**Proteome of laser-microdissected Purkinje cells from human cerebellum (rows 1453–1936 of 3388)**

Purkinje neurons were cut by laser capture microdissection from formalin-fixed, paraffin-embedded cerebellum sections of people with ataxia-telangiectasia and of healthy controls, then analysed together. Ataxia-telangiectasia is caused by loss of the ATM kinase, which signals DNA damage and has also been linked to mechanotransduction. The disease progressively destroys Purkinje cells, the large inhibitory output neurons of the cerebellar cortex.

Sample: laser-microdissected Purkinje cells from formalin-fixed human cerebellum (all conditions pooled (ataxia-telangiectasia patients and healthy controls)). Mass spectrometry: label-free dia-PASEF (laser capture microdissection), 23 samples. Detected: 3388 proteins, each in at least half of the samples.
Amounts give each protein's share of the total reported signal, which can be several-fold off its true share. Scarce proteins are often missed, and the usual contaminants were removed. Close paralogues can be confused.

SH3GLB2: 110 ppm; DNM2: 110 ppm; ROGDI: 110 ppm; NDUFB9: 110 ppm; PMP2: 110 ppm; KPNA6: 110 ppm; CAB39: 110 ppm; PCK2: 110 ppm; MRPL58: 110 ppm; PRKAG1: 110 ppm; NPTN: 110 ppm; GPD1: 110 ppm, found in 22 of 23; ACADSB: 110 ppm; PRMT8: 110 ppm, found in 19 of 23; FDXR: 110 ppm; SLC4A1: 110 ppm, found in 22 of 23; DNPEP: 110 ppm; VPS50: 110 ppm; EXOC7: 110 ppm; NAE1: 110 ppm; FMNL2: 110 ppm; HDHD2: 110 ppm; SEC11A: 110 ppm; EDC4: 110 ppm; MYO6: 110 ppm; WDR13: 110 ppm; PREP: 110 ppm; GAL3ST3: 110 ppm, found in 18 of 23.
SYN3: 110 ppm; USP7: 110 ppm; PDCD4: 110 ppm, found in 22 of 23; NCKIPSD: 110 ppm; SNX1: 110 ppm; CDIPT: 110 ppm; ARHGEF2: 110 ppm; NDUFS8: 110 ppm; ABHD12: 110 ppm; UFC1: 110 ppm; ERP29: 110 ppm; PPFIA3: 110 ppm; TIMM13: 110 ppm; SEC24B: 110 ppm; PTRHD1: 110 ppm, found in 21 of 23; OGT: 110 ppm; DDX46: 110 ppm; UBE2M: 110 ppm, found in 22 of 23; SCLY: 110 ppm, found in 21 of 23; GORASP2: 110 ppm; HGS: 110 ppm; CCDC93: 110 ppm; CORO1C: 110 ppm; HUWE1: 110 ppm; AGPAT3: 110 ppm; ABI1: 110 ppm; COG3: 110 ppm; MPRIP: 110 ppm, found in 22 of 23.
EIF4E: 110 ppm; SPTBN4: 110 ppm; AAAS: 110 ppm; FSD1: 110 ppm; GRID2: 110 ppm; PURG: 110 ppm, found in 22 of 23; AFDN: 110 ppm; CAMK2G: 110 ppm, found in 22 of 23; PCYOX1L: 110 ppm; HAPLN4: 110 ppm, found in 22 of 23; CBX3: 110 ppm; PPP1CA: 110 ppm; COG6: 110 ppm; APPL2: 110 ppm; PITPNA: 110 ppm; NUDCD1: 110 ppm, found in 21 of 23; PRKAR1A: 110 ppm; MYO18A: 110 ppm; ARL8A: 110 ppm; HIBCH: 110 ppm; LIN7C: 110 ppm; SYT1: 110 ppm; LMAN2: 110 ppm; LYRM4: 110 ppm; LCMT1: 110 ppm; GNL1: 110 ppm; API5: 110 ppm; ERC1: 110 ppm.
WASL: 110 ppm, found in 22 of 23; CDC42: 110 ppm; DDX50: 110 ppm; CCS: 110 ppm; SELENOW: 110 ppm; STRN3: 110 ppm, found in 21 of 23; U2AF2: 110 ppm; CNOT1: 110 ppm; KPNA1: 110 ppm, found in 22 of 23; HDGF: 110 ppm; PAFAH1B2: 110 ppm; TTC7B: 110 ppm; ATL2: 110 ppm; SLC44A2: 110 ppm; RPS12: 110 ppm; MBLAC2: 110 ppm; SNAP29: 110 ppm; RTN1: 100 ppm; GALNT16: 100 ppm, found in 19 of 23; PLCL2: 100 ppm; CORO1A: 100 ppm; COL1A1: 100 ppm; ECI1: 100 ppm; MTCL1: 100 ppm; GET4: 100 ppm; PTCD3: 100 ppm; SF3A1: 100 ppm; PDIA6: 100 ppm.
NIT1: 100 ppm; TRIO: 100 ppm; ACTG2: 100 ppm; SEPTIN2: 100 ppm; CCDC92: 100 ppm; ERI3: 100 ppm; GLOD4: 100 ppm; FAH: 100 ppm; COX7A2L: 100 ppm; GCDH: 100 ppm; TTC1: 100 ppm; DNAJB1: 100 ppm; SLC2A1: 100 ppm; LUC7L2: 100 ppm; LRRC59: 100 ppm; STMN2: 100 ppm; B4GALNT1: 100 ppm, found in 22 of 23; HMOX2: 100 ppm; RO60: 100 ppm; CUL1: 100 ppm; AP1S1: 100 ppm; CACNA2D1: 100 ppm; APEX1: 100 ppm; RPL17: 100 ppm; SKIC3: 100 ppm, found in 22 of 23; NUP205: 100 ppm; PTGR1: 100 ppm; NOVA2: 100 ppm.
ATP9A: 100 ppm; CTBP2: 100 ppm; GAPVD1: 100 ppm; ABHD16A: 100 ppm; PBXIP1: 100 ppm; RAB35: 100 ppm, found in 22 of 23; LSAMP: 100 ppm; TPP2: 100 ppm; FKBP15: 100 ppm; MRPS6: 100 ppm; KIAA1217: 100 ppm; PIP4K2A: 100 ppm; PPP1R12C: 100 ppm; AIMP1: 100 ppm; RPS24: 100 ppm; ANP32A: 100 ppm; TARDBP: 100 ppm; C2CD5: 100 ppm; PTBP2: 100 ppm; FGA: 100 ppm; ANXA1: 100 ppm; HTT: 100 ppm; KLC1: 100 ppm; KCNC3: 100 ppm, found in 22 of 23; THRAP3: 100 ppm; ACSL3: 100 ppm; PRUNE1: 100 ppm; ACO1: 99 ppm.
COPS2: 99 ppm; SEC62: 99 ppm; PLCB1: 99 ppm, found in 21 of 23; SYNGR1: 99 ppm, found in 22 of 23; SH3GL1: 99 ppm; TIAL1: 99 ppm; LRPAP1: 99 ppm; USP46: 99 ppm; VWA8: 99 ppm; GAK: 99 ppm; ABCD3: 99 ppm; UBTF: 99 ppm; UBE2I: 99 ppm; SNRPF: 99 ppm; STUB1: 99 ppm; RAP2A: 99 ppm, found in 22 of 23; DNAJC3: 98 ppm, found in 20 of 23; CADM2: 98 ppm; PSMB2: 98 ppm; ELOC: 98 ppm; SYP: 98 ppm; WNK2: 98 ppm; COL4A2: 98 ppm; HECW2: 98 ppm; AK2: 98 ppm; SLC1A2: 98 ppm; ANKFY1: 98 ppm; WDR77: 98 ppm.
SF3A3: 97 ppm; SAR1A: 97 ppm; CLCN7: 97 ppm; TNS3: 97 ppm; BZW1: 97 ppm; LUZP1: 97 ppm, found in 22 of 23; NUP98: 97 ppm; TMPO: 97 ppm; PTPN23: 97 ppm; HAX1: 97 ppm; MLYCD: 97 ppm; PADI2: 97 ppm; RAB4A: 97 ppm; MMUT: 97 ppm; STK39: 96 ppm; EARS2: 96 ppm, found in 20 of 23; IMPDH2: 96 ppm; GTPBP4: 96 ppm, found in 22 of 23; HTATSF1: 96 ppm; EPB41L2: 96 ppm; SACS: 96 ppm, found in 21 of 23; PSD3: 96 ppm; PUDP: 95 ppm, found in 18 of 23; DAGLA: 95 ppm, found in 20 of 23; MRPL47: 95 ppm; AGK: 95 ppm; RAB11FIP5: 95 ppm; SRRT: 95 ppm.
BPGM: 95 ppm; TCERG1: 95 ppm; GNA13: 95 ppm; TMEM33: 95 ppm; RPRD1A: 95 ppm; RGN: 95 ppm; RNPEP: 95 ppm; GLCE: 95 ppm; COA3: 95 ppm; TRIM3: 95 ppm; AKR1D1: 95 ppm; ARHGAP32: 95 ppm, found in 21 of 23; DHRS4: 95 ppm, found in 20 of 23; STRAP: 95 ppm; SYNE1: 95 ppm; FGG: 95 ppm; GSTM2: 95 ppm; RAB37: 94 ppm, found in 20 of 23; DCTN4: 94 ppm; ANKHD1: 94 ppm, found in 19 of 23; PSMD4: 94 ppm; CHL1: 94 ppm, found in 19 of 23; SON: 94 ppm; MRPL37: 94 ppm; AGT: 94 ppm; VTA1: 94 ppm; ARHGEF12: 94 ppm; RRAS2: 94 ppm.
RANBP2: 94 ppm; IMPA1: 94 ppm, found in 22 of 23; TBC1D9B: 94 ppm; IP6K1: 94 ppm; HMGB2: 94 ppm; LSM4: 94 ppm; PAXX: 94 ppm; TFAM: 94 ppm; EMD: 93 ppm; NKRF: 93 ppm; SBF1: 93 ppm; S100A14: 93 ppm; SERPINB7: 93 ppm; ARFGAP2: 93 ppm; SLC8A1: 93 ppm; OPLAH: 93 ppm; NSFL1C: 93 ppm; RSL1D1: 93 ppm; LRRFIP2: 93 ppm, found in 20 of 23; SRSF3: 93 ppm; ACADS: 93 ppm, found in 22 of 23; VPS51: 93 ppm; PPAT: 93 ppm; RBM25: 93 ppm, found in 22 of 23; MARCKS: 93 ppm; UBE3A: 93 ppm; PMPCA: 93 ppm; MCAM: 93 ppm.
JAM2: 93 ppm; EXOC4: 93 ppm; TRIM46: 93 ppm; A2ML1: 92 ppm; LZIC: 92 ppm; TRA2A: 92 ppm; NUP160: 92 ppm; CNPY2: 92 ppm; SPCS2: 92 ppm; SPART: 92 ppm; SH3BGRL: 92 ppm; CPEB4: 91 ppm; CPNE1: 91 ppm; EEF1E1: 91 ppm, found in 21 of 23; WASHC4: 91 ppm; ZFR: 91 ppm; HEBP1: 91 ppm; CCDC127: 91 ppm; FRY: 91 ppm; PDXDC1: 91 ppm; G3BP2: 91 ppm; DIP2C: 91 ppm; VPS35L: 91 ppm; CCAR1: 91 ppm; SURF1: 91 ppm; RECQL: 91 ppm; TECR: 91 ppm; ZC3H15: 91 ppm.
BCS1L: 91 ppm; MTHFD1L: 91 ppm; RALGAPB: 91 ppm; U2SURP: 90 ppm; ARL6IP5: 90 ppm; ABCB8: 90 ppm; POR: 90 ppm; CLEC2L: 90 ppm; LTA4H: 90 ppm; CCDC6: 90 ppm; CPE: 90 ppm; GUK1: 90 ppm; S100A13: 90 ppm; STOML2: 90 ppm; MTOR: 90 ppm; GALNT17: 90 ppm, found in 22 of 23; TBCD: 90 ppm; PITHD1: 90 ppm; GBP1: 90 ppm; SARNP: 90 ppm; RUNDC3A: 90 ppm; SRGAP3: 90 ppm; H2BC26: 89 ppm; SF3B6: 89 ppm; POLR2E: 89 ppm; PIP5K1C: 89 ppm; SMC3: 89 ppm; FAM169A: 89 ppm.
ENO3: 89 ppm; TRIM29: 89 ppm, found in 15 of 23; IRF6: 89 ppm, found in 21 of 23; RPL9: 89 ppm; UQCRQ: 89 ppm; GOLGA4: 89 ppm; BRSK2: 89 ppm; DHX29: 89 ppm, found in 22 of 23; ATP6V1G2: 89 ppm; PSME2: 89 ppm; FERMT2: 89 ppm; VPS45: 89 ppm; SRPRA: 89 ppm, found in 18 of 23; GNB5: 88 ppm; CA4: 88 ppm; MRPL44: 88 ppm, found in 22 of 23; SSB: 88 ppm; GFOD1: 88 ppm; OSBP2: 88 ppm; ABCF3: 88 ppm; HOOK3: 88 ppm; MCU: 88 ppm; FKBP3: 88 ppm; PPP3R1: 88 ppm; DYNC1LI1: 88 ppm; NID1: 88 ppm; MRPS22: 88 ppm; RABEP1: 88 ppm.
COPS3: 87 ppm; RBM12: 87 ppm; SELENOH: 87 ppm; MTARC2: 87 ppm; SNX5: 87 ppm; BUB3: 87 ppm; VDAC3: 87 ppm; TARS1: 87 ppm; RAB5C: 87 ppm; FXR1: 87 ppm; USP10: 87 ppm; NAXD: 87 ppm; RNASE7: 86 ppm; RBM4B/RBM4: 86 ppm; ARFGEF2: 86 ppm; EIF5B: 86 ppm; HINT2: 86 ppm; HEBP2: 86 ppm; SNX30: 86 ppm; CD59: 86 ppm; ASPH: 86 ppm; PNP: 86 ppm; COL6A3: 86 ppm; SMARCA5: 86 ppm; MCCC2: 85 ppm; CDK11B: 85 ppm; SUPT5H: 85 ppm; PGAM5: 85 ppm.
APLP2: 85 ppm; HECTD1: 85 ppm, found in 21 of 23; CLASP2: 85 ppm; ERMP1: 85 ppm; NUBPL: 85 ppm, found in 21 of 23; HDHD3: 85 ppm; PHKA2: 85 ppm; GRIA3: 84 ppm; IQSEC3: 84 ppm; GM2A: 84 ppm; CPNE6: 84 ppm; PTK2B: 84 ppm; PPIL1: 84 ppm; SMS: 84 ppm; BCAR1: 84 ppm, found in 21 of 23; ADSS2: 84 ppm; DCLK2: 84 ppm; PAPSS1: 84 ppm; NDUFAF7: 84 ppm; TOR1AIP1: 84 ppm; PRPF19: 84 ppm; MADD: 84 ppm; RBBP4: 84 ppm; ACAD8: 84 ppm; PICALM: 84 ppm; VAPA: 84 ppm; MMAB: 84 ppm; EFR3B: 84 ppm.
EPS8L2: 84 ppm; CMPK1: 83 ppm; ARMC1: 83 ppm; CSDC2: 83 ppm; NUP107: 83 ppm; SIK3: 83 ppm; DPP6: 83 ppm; FAHD2A: 83 ppm; ATAD1: 83 ppm; ADAM23: 83 ppm, found in 18 of 23; GART: 82 ppm; CHMP3: 82 ppm, found in 22 of 23; MAGED2: 82 ppm; GPX1: 82 ppm; KCNMA1: 82 ppm, found in 22 of 23; DTYMK: 82 ppm; PRNP: 82 ppm; NTPCR: 82 ppm; PDK3: 82 ppm; CSRP1: 82 ppm; LGI1: 82 ppm; HDGFL3: 82 ppm; PML: 82 ppm, found in 22 of 23; ARPC5: 82 ppm, found in 20 of 23; KRAS: 82 ppm; CHD4: 81 ppm; MRPS26: 81 ppm, found in 22 of 23; SEC61A1: 81 ppm, found in 19 of 23.
TAGLN2: 81 ppm; DDRGK1: 81 ppm; ACOT9: 81 ppm; PLD3: 81 ppm; VAC14: 81 ppm, found in 18 of 23; ACYP1: 81 ppm; ACSS1: 81 ppm; H3-3A: 81 ppm; ETFDH: 81 ppm; EIF3J: 81 ppm; IPO5: 81 ppm; SORBS1: 81 ppm; TPPP3: 81 ppm, found in 22 of 23; CSNK1A1: 81 ppm; DDX19A: 80 ppm, found in 20 of 23; WDR44: 80 ppm; SAMHD1: 80 ppm; PEX1: 80 ppm, found in 22 of 23; NAV1: 80 ppm, found in 17 of 23; COQ8A: 80 ppm; PRKCD: 80 ppm, found in 22 of 23; NRXN1: 80 ppm; ACOT8: 80 ppm; PANK4: 80 ppm; RPRD1B: 80 ppm; NID2: 80 ppm; GPAA1: 80 ppm; TMLHE: 80 ppm.
HBS1L: 80 ppm; PBDC1: 80 ppm; MAGI2: 80 ppm; LMCD1: 80 ppm; DARS2: 79 ppm; ADAM22: 79 ppm; UBLCP1: 79 ppm, found in 21 of 23; MACROH2A2: 79 ppm.